Putative EH domain-containing protein 2 (APZ42_020710) in Daphnia magna [A0A164XBV9]

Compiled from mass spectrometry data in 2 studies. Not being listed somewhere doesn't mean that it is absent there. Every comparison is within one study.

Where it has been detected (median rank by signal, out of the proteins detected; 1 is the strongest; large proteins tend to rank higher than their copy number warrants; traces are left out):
* whole body; no. 1900 of 4400 (1 study)
* whole organism; no. 1600 of 2300 (1 study)
* gut; no. 2500 of 5000 (1 study)